Human supragingival dental plaque metabolites in caries-active adults before and after 12 weeks of arginine or fluoride toothpaste

Supragingival plaque was scraped from the teeth of adults with active caries, once before and once after 12 weeks of brushing. Each person used either a fluoride-free toothpaste with 1.5% arginine or a standard sodium fluoride toothpaste, and both groups are combined here. Plaque bacteria can break down arginine through the arginine deiminase pathway, which releases ammonia and counters acidification. Fluoride inhibits bacterial enolase and favours remineralisation of enamel.

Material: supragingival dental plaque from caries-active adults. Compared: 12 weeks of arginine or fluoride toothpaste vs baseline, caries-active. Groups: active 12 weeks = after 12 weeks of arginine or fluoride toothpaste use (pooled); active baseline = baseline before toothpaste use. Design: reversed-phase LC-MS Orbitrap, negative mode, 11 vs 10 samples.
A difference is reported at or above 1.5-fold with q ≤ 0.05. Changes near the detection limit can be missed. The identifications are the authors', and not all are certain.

Of 90 compounds compared, none was higher and 3 lower in “active 12 weeks” than in “active baseline”.

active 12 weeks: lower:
- Cytidine: 3.2×, 10/11 agree, q=0.02
- Uridine: 2×, 10/11 agree, q=0.02
- Guanosine: 1.9×, 11/11 agree, q=0.02

The nucleosides cytidine, uridine and guanosine are all lower after the 12 weeks, which points to a shift in nucleotide turnover within the plaque community. Users of the two toothpastes are combined, so the change cannot be credited to arginine or to fluoride. With no untreated comparison group, effects of time or season also cannot be ruled out.